# Hacd1 (Very-long-chain (3R)-3-hydroxyacyl-CoA dehydratase), Drosophila melanogaster [Q9VKD2]

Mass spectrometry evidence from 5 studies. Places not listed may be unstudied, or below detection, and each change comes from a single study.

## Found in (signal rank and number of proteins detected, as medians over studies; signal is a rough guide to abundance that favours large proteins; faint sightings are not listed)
• whole body	#780 of 4300 (2 studies, 500 to 1100)
• larva	#1400 of 5000 (1 study)
• prepupa	#3300 of 6900 (1 study)

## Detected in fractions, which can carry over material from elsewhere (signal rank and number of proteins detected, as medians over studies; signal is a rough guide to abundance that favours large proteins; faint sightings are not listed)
• S2 cells, lipid droplets	#1100 of 4100 (1 study)

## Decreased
• salm knockdown vs wild type — indirect flight muscles of adult Drosophila melanogaster — 1.9× (n=2)